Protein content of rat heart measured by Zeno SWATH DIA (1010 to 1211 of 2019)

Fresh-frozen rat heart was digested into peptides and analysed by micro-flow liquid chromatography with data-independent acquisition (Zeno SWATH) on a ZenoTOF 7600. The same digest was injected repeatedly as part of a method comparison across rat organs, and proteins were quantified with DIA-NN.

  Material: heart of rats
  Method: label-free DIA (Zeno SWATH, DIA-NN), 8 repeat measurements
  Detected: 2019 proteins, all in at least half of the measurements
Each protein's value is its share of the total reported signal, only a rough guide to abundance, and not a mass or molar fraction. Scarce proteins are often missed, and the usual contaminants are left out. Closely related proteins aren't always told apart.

Symbol	Protein id	Protein	Share (ppm)	Found in
Mrpl38	Q5PQN9	Large ribosomal subunit protein mL38	62	8/8
Slc16a1	P53987	Monocarboxylate transporter 1	62	8/8
Lima1	F1LR10	LIM domain and actin-binding protein 1	62	8/8
Lin7c	Q792I0	Protein lin-7 homolog C	61	8/8
Dtnb	P84060	Dystrobrevin beta	61	8/8
Por	P00388	NADPH--cytochrome P450 reductase	61	8/8
Cspg4	Q00657	Chondroitin sulfate proteoglycan 4	61	8/8
Pdp1	O88483	[Pyruvate dehydrogenase [acetyl-transferring]]-phosphatase 1, mitochondrial	61	8/8
Ift46	Q6AXQ9	Intraflagellar transport protein 46 homolog	61	4/8
Mrpl11	Q5XIE3	Large ribosomal subunit protein uL11m	61	8/8
Caprin1	Q5M9G3	Caprin-1	61	8/8
Dars1	P15178	Aspartate--tRNA ligase, cytoplasmic	61	8/8
P20762	P20762	Ig gamma-2C chain C region	60	8/8
Rnpep	O09175	Aminopeptidase B	60	8/8
Sdcbp	Q9JI92	Syntenin-1	60	8/8
Rplp1	P19944	Large ribosomal subunit protein P1	60	8/8
Ccdc33	Q5XIR4	Coiled-coil domain-containing protein 33	60	7/8
Alad	P06214	Delta-aminolevulinic acid dehydratase	60	8/8
Ambp	Q64240	Protein AMBP	60	8/8
Timm10	P62074	Mitochondrial import inner membrane translocase subunit Tim10	59	8/8
Apeh	P13676	Acylamino-acid-releasing enzyme	59	8/8
Lancl1	Q9QX69	Glutathione S-transferase LANCL1	59	8/8
Gclm	P48508	Glutamate--cysteine ligase regulatory subunit	59	8/8
Arf2	P84082	ADP-ribosylation factor 2	59	6/8
Cyct	P10715	Cytochrome c, testis-specific	59	6/8
Strap	Q5XIG8	Serine-threonine kinase receptor-associated protein	58	8/8
Pafah1b2	O35264	Platelet-activating factor acetylhydrolase IB subunit alpha2	58	8/8
Usp7	Q4VSI4	Ubiquitin carboxyl-terminal hydrolase 7	58	8/8
Lypla2	Q9QYL8	Acyl-protein thioesterase 2	58	8/8
Pdlim4	P36202	PDZ and LIM domain protein 4	58	8/8
Elavl1	B5DF91	ELAV-like protein 1	58	8/8
Map2k1	Q01986	Dual specificity mitogen-activated protein kinase kinase 1	58	8/8
Taco1	B2RYT9	Translational activator of cytochrome c oxidase 1	58	8/8
Kank2	D3ZD05	KN motif and ankyrin repeat domain-containing protein 2	58	8/8
Obsl1	D3ZZ80	Obscurin-like protein 1	58	8/8
Psmb5	P28075	Proteasome subunit beta type-5	58	8/8
Eif3a	Q1JU68	Eukaryotic translation initiation factor 3 subunit A	58	8/8
ifitm3	P26376	Interferon-induced transmembrane protein 3	57	8/8
Tjp1	A0A0G2K2P5	Tight junction protein ZO-1	57	8/8
Mapre2	Q3B8Q0	Microtubule-associated protein RP/EB family member 2	57	8/8
Tmlhe	Q91ZW6	Trimethyllysine dioxygenase, mitochondrial	57	8/8
RT1-Aw2	P15978	Class I histocompatibility antigen, Non-RT1.A alpha-1 chain	57	8/8
Pf4	P06765	Platelet factor 4	57	8/8
Ndrg4	Q9Z2L9	Protein NDRG4	57	8/8
Eif2s1	P68101	Eukaryotic translation initiation factor 2 subunit 1	56	8/8
Cnbp	P62634	CCHC-type zinc finger nucleic acid binding protein	56	8/8
Yap1	Q2EJA0	Transcriptional coactivator YAP1	56	8/8
Hbs1l	Q6AXM7	HBS1-like protein	56	8/8
Pdia4	P38659	Protein disulfide-isomerase A4	56	8/8
Abcb7	Q704E8	Iron-sulfur clusters transporter ABCB7, mitochondrial	56	8/8
Dync1li1	Q9QXU8	Cytoplasmic dynein 1 light intermediate chain 1	56	8/8
Ppp2r2a	P36876	Serine/threonine-protein phosphatase 2A 55 kDa regulatory subunit B alpha isoform	56	8/8
Gtf2i	Q5U2Y1	General transcription factor II-I	56	8/8
Cygb	Q921A4	Cytoglobin	56	8/8
Cops4	Q68FS2	COP9 signalosome complex subunit 4	56	8/8
Me1	P13697	NADP-dependent malic enzyme	55	8/8
Lyrm7	B4F7A1	Complex III assembly factor LYRM7	55	8/8
Aoc3	O08590	Amine oxidase [copper-containing] 3	55	8/8
Adhfe1	Q4QQW3	Hydroxyacid-oxoacid transhydrogenase, mitochondrial	55	8/8
Pdxp	Q8VD52	Chronophin	55	8/8
Mapre1	Q66HR2	Microtubule-associated protein RP/EB family member 1	54	8/8
Gsk3b	P18266	Glycogen synthase kinase-3 beta	54	8/8
Nudc	Q63525	Nuclear migration protein nudC	54	8/8
Etf1	Q5U2Q7	Eukaryotic peptide chain release factor subunit 1	54	8/8
Tpp2	Q64560	Tripeptidyl-peptidase 2	54	8/8
Snd1	Q66X93	Staphylococcal nuclease domain-containing protein 1	54	8/8
Ube2i	P63281	SUMO-conjugating enzyme UBC9	54	8/8
Rars1	P40329	Arginine--tRNA ligase, cytoplasmic	54	8/8
Map1b	P15205	Microtubule-associated protein 1B	54	8/8
Ap2a2	P18484	AP-2 complex subunit alpha-2	53	8/8
Khsrp	Q99PF5	Far upstream element-binding protein 2	53	8/8
Anp32b	Q9EST6	Acidic leucine-rich nuclear phosphoprotein 32 family member B	53	8/8
Cpt1a	P32198	Carnitine O-palmitoyltransferase 1, liver isoform	53	8/8
Ndufaf4	Q9NQR8	NADH dehydrogenase [ubiquinone] 1 alpha subcomplex assembly factor 4	53	8/8
Col3a1	P13941	Collagen alpha-1(III) chain	53	8/8
Trim55	Q5PQN5	Tripartite motif-containing protein 55	53	8/8
Cryl1	Q811X6	Lambda-crystallin homolog	53	8/8
Tpp1	Q9EQV6	Tripeptidyl-peptidase 1	53	8/8
Rbp4	P04916	Retinol-binding protein 4	53	8/8
Fbl	P22509	rRNA 2'-O-methyltransferase fibrillarin	52	8/8
Gpc1	P35053	Glypican-1	52	8/8
Cald1	Q62736	Non-muscle caldesmon	52	8/8
Cotl1	B0BNA5	Coactosin-like protein	52	7/8
Eif4a3	Q3B8Q2	Eukaryotic initiation factor 4A-III	52	8/8
Clpx	Q5U2U0	ATP-dependent clpX-like chaperone, mitochondrial	52	8/8
Reep6	Q5XI60	Receptor expression-enhancing protein 6	52	5/8
Snx3	Q5U211	Sorting nexin-3	52	8/8
Ecm1	Q62894	Extracellular matrix protein 1	51	8/8
Plgrkt	D4ACN8	Plasminogen receptor (KT)	51	8/8
Gmfb	Q63228	Glia maturation factor beta	51	7/8
Atp6v1b2	P62815	V-type proton ATPase subunit B, brain isoform	51	8/8
Trdn	Q9QX75	Triadin	51	8/8
Chordc1	D4A4T9	Cysteine and histidine-rich domain-containing protein 1	51	8/8
Eif3c	B5DFC8	Eukaryotic translation initiation factor 3 subunit C	51	8/8
Nol3	Q62881	Nucleolar protein 3	50	8/8
Hdlbp	Q9Z1A6	Vigilin	50	8/8
Mrpl41	Q5BJX1	Large ribosomal subunit protein mL41	50	8/8
Myzap	Q5EB94	Myocardial zonula adherens protein	50	8/8
Arpc5l	A1L108	Actin-related protein 2/3 complex subunit 5-like protein	50	8/8
Matr3	P43244	Matrin-3	50	8/8
Tfrc	Q99376	Transferrin receptor protein 1	49	8/8
Qars1	Q66H61	Glutamine--tRNA ligase	49	8/8
Aars1	P50475	Alanine--tRNA ligase, cytoplasmic	49	8/8
P20767	P20767	Ig lambda-2 chain C region	49	8/8
Snu13	P55770	NHP2-like protein 1	49	8/8
Ctbp1	Q9Z2F5	C-terminal-binding protein 1	49	8/8
Crym	Q9QYU4	Ketimine reductase mu-crystallin	49	8/8
Psmd1	O88761	26S proteasome non-ATPase regulatory subunit 1	49	8/8
Atp6v1f	P50408	V-type proton ATPase subunit F	49	8/8
Hsbp1	Q8K3X8	Heat shock factor-binding protein 1	49	8/8
Hdgfl3	Q923W4	Hepatoma-derived growth factor-related protein 3	48	8/8
Ppp3ca	P63329	Protein phosphatase 3 catalytic subunit alpha	48	8/8
Tiprl	A2VCX1	TIP41-like protein	48	8/8
Gpd2	P35571	Glycerol-3-phosphate dehydrogenase, mitochondrial	48	8/8
Camk2g	P11730	Calcium/calmodulin-dependent protein kinase type II subunit gamma	48	8/8
Cand2	Q9R0L4	Cullin-associated NEDD8-dissociated protein 2	48	8/8
Bckdk	Q00972	Branched-chain alpha-ketoacid dehydrogenase kinase	48	8/8
Entpd1	P97687	Ectonucleoside triphosphate diphosphohydrolase 1	48	8/8
Yars1	Q4KM49	Tyrosine--tRNA ligase, cytoplasmic	48	8/8
Pepd	Q5I0D7	Xaa-Pro dipeptidase	48	8/8
Eif3d	Q6AYK8	Eukaryotic translation initiation factor 3 subunit D	48	8/8
Mrpl40	P83565	Large ribosomal subunit protein mL40	47	8/8
Mrpl14	Q7M0E7	Large ribosomal subunit protein uL14m	47	8/8
Vamp2	P63045	Vesicle-associated membrane protein 2	47	8/8
Cpox	Q3B7D0	Oxygen-dependent coproporphyrinogen-III oxidase, mitochondrial	47	8/8
Acadsb	P70584	Short/branched chain specific acyl-CoA dehydrogenase, mitochondrial	47	8/8
Pon1	P55159	Serum paraoxonase/arylesterase 1	47	8/8
Prkcd	P09215	Protein kinase C delta type	47	8/8
Sub1	Q63396	Activated RNA polymerase II transcriptional coactivator p15	47	8/8
Lamtor1	Q6P791	Ragulator complex protein LAMTOR1	47	8/8
Tmed2	Q63524	Transmembrane emp24 domain-containing protein 2	47	7/8
Akr1c9	P23457	3-alpha-hydroxysteroid dehydrogenase	47	8/8
Clip1	Q9JK25	CAP-Gly domain-containing linker protein 1	47	8/8
Kif1c	O35787	Kinesin-like protein KIF1C	46	8/8
Ctsc	P80067	Dipeptidyl peptidase 1	46	8/8
Rpl3	P21531	Large ribosomal subunit protein uL3	46	8/8
Comt	P22734	Catechol O-methyltransferase	46	8/8
Dync1li2	Q62698	Cytoplasmic dynein 1 light intermediate chain 2	46	8/8
Copb2	O35142	Coatomer subunit beta'	46	8/8
Hmbs	P19356	Porphobilinogen deaminase	46	8/8
Vps25	P0C0A1	Vacuolar protein-sorting-associated protein 25	46	8/8
Lmod2	A1A5Q0	Leiomodin-2	45	8/8
M6pr	Q6AY20	Cation-dependent mannose-6-phosphate receptor	45	7/8
Rpn2	P25235	Dolichyl-diphosphooligosaccharide--protein glycosyltransferase subunit 2	45	8/8
Cul5	Q9JJ31	Cullin-5	45	8/8
Ppp1ca	P62138	Serine/threonine-protein phosphatase PP1-alpha catalytic subunit	45	8/8
Gsr	P70619	Glutathione reductase	45	8/8
Ap1b1	P52303	AP-1 complex subunit beta-1	45	8/8
Rtn3	Q6RJR6	Reticulon-3	45	8/8
Mecp2	Q00566	Methyl-CpG-binding protein 2	45	8/8
Trim28	O08629	Transcription intermediary factor 1-beta	45	8/8
Eln	Q99372	Elastin	45	8/8
Derpc	B2RYL1	Decreased expression in renal and prostate cancer protein	44	8/8
Asah1	Q6P7S1	Acid ceramidase	44	8/8
Purb	Q68A21	Transcriptional regulator protein Pur-beta	44	8/8
Spata20	Q6T393	Spermatogenesis-associated protein 20	44	4/8
Ybx3	Q62764	Y-box-binding protein 3	44	8/8
Gps1	P97834	COP9 signalosome complex subunit 1	44	8/8
Gadd45gip1	Q5XJW2	Large ribosomal subunit protein mL64	44	8/8
Parva	Q9HB97	Alpha-parvin	44	8/8
Eml2	Q6P6T4	Echinoderm microtubule-associated protein-like 2	43	8/8
Lrrfip2	Q4V7E8	Leucine-rich repeat flightless-interacting protein 2	43	7/8
Cops2	P61203	COP9 signalosome complex subunit 2	43	8/8
Ecsit	Q5XIC2	Evolutionarily conserved signaling intermediate in Toll pathway, mitochondrial	43	8/8
Abcf1	Q6MG08	ATP-binding cassette sub-family F member 1	43	8/8
Iah1	Q711G3	Isoamyl acetate-hydrolyzing esterase 1 homolog	43	8/8
Lta4h	P30349	Leukotriene A-4 hydrolase	43	8/8
Tpd52l2	Q6PCT3	Tumor protein D54	43	8/8
Ensa	P60841	Alpha-endosulfine	43	8/8
Hsph1	Q66HA8	Heat shock protein 105 kDa	43	8/8
Lnpep	P97629	Leucyl-cystinyl aminopeptidase	42	8/8
Clpb	Q9WTT2	Mitochondrial disaggregase	42	8/8
Prph	P21807	Peripherin	42	8/8
Chpt1	Q66H21	Cholinephosphotransferase 1	42	8/8
Ppat	P35433	Amidophosphoribosyltransferase	42	8/8
Dbnl	Q9JHL4	Drebrin-like protein	42	8/8
Cst3	P14841	Cystatin-C	42	8/8
Map1a	P34926	Microtubule-associated protein 1A	42	8/8
Chmp3	Q8CGS4	Charged multivesicular body protein 3	42	8/8
Akap12	Q5QD51	A-kinase anchor protein 12	42	8/8
Rabif	Q08326	Guanine nucleotide exchange factor MSS4	42	7/8
Isoc1	Q6I7R3	Isochorismatase domain-containing protein 1	42	8/8
Pxn	Q66H76	Paxillin	42	8/8
Pura	P86252	Transcriptional activator protein Pur-alpha	42	8/8
Arpc5	Q4KLF8	Actin-related protein 2/3 complex subunit 5	42	8/8
Fasn	P12785	Fatty acid synthase	41	8/8
Hpcal1	P62749	Hippocalcin-like protein 1	41	8/8
Uchl3	Q91Y78	Ubiquitin carboxyl-terminal hydrolase isozyme L3	41	8/8
Rpl29	P25886	Large ribosomal subunit protein eL29	41	8/8
Psmf1	Q5XIU5	Proteasome inhibitor PI31 subunit	41	8/8
Itga1	P18614	Integrin alpha-1	41	8/8
Dnajb11	Q6TUG0	DnaJ homolog subfamily B member 11	41	7/8
Ube2b	P63149	Ubiquitin-conjugating enzyme E2 B	41	8/8
U2af1l4	Q7TP17	Splicing factor U2AF 26 kDa subunit	41	5/8
Lactb2	Q561R9	Endoribonuclease LACTB2	41	8/8
Dctn1	P28023	Dynactin subunit 1	41	8/8
Fis1	P84817	Mitochondrial fission 1 protein	41	8/8
Rab14	P61107	Ras-related protein Rab-14	41	8/8
Nploc4	Q9ES54	Nuclear protein localization protein 4 homolog	40	8/8
Homer2	O88801	Homer protein homolog 2	40	6/8
Coro6	Q920J3	Coronin-6	40	8/8
Cryz	Q6AYT0	Quinone oxidoreductase	40	8/8